## Bacillus subtilis glyA, Serine hydroxymethyltransferase

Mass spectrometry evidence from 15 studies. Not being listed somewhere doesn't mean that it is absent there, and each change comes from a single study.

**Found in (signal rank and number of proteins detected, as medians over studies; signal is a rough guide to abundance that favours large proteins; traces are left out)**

- pellicle biofilm  rank 27 of 2500 (1 study)
- cultured cells  rank 89 of 1600 (9 studies, middle half 88 to 120)
- spores and germinating cells  rank 130 of 1500 (1 study)
- spores  rank 190 of 1500 (2 studies, 180 to 190)

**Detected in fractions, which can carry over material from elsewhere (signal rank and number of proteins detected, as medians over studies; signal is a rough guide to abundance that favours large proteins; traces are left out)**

- cultured cells, soluble fraction  rank 63 of 1700 (1 study)
- cultured cells, cytosol  rank 80 of 930 (2 studies, 67 to 92)

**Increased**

- transition phase vs late exponential phase, ymcA deletion, in Bacillus subtilis 168 cells grown in LB: 1.8-fold (n=4)
- 20 h vs 8 h of biofilm growth, in pellicle biofilm of Bacillus subtilis NCIB 3610: 1.7-fold (n=3)

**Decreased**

- ymcA deletion vs wild type, late exponential phase, in Bacillus subtilis 168 cells grown in LB: 2.2-fold (n=4)
- ymcA deletion vs (p)ppGpp0 parent, late exponential phase, in Bacillus subtilis 168 cells grown in LB: 1.8-fold (n=4)